PUB4 (U-box domain-containing protein 4), Arabidopsis thaliana [O22193]

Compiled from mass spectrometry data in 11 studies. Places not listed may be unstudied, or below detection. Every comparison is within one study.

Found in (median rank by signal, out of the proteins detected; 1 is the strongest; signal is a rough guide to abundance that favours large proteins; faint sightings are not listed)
embryo — #820 of 1900 (1 study)
whole plant — #3100 of 8500 (2 studies, 1900 to 4400)
root — #3500 of 7300 (2 studies, 3100 to 4000)
cell suspension culture — #3100 of 4800 (1 study)
seed — #4000 of 7800 (1 study)
seedling — #3200 of 4800 (2 studies)

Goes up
whole seedlings of Arabidopsis thaliana Col-0 grown 3 days in the dark | 72 h white light vs 0 h (etiolated) | 1.7× (n=3)
Arabidopsis thaliana plants | carbon starvation vs control with carbon, in atg7 knockout | quantified only in atg7 carbon starvation (n=4)
Arabidopsis thaliana plants | carbon starvation vs control with carbon, in atg8 nine-gene mutant | quantified only in atg8 carbon starvation (n=4)

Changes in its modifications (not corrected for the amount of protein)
S462 and/or S465 phosphorylation (O22193): Arabidopsis thaliana suspension cell cultures | phosphate vs phosphite | 4.9× lower (n=3)